Chlorocebus sabaeus Tropomyosin 3 (TPM3) [A0A0D9S5H6]

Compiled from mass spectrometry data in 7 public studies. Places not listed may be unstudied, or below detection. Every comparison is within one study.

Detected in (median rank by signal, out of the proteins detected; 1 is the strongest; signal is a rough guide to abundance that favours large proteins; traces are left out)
  COS-7 cells  rank 200 of 7900 (1 study)
  Vero E6 cells (Chlorocebus sabaeus with Severe acute respiratory syndrome coronavirus 2)  rank 130 of 2900 (6 studies, 40 to 2800)
  Vero E6 cells  rank 1500 of 5100 (2 studies, 30 to 3000)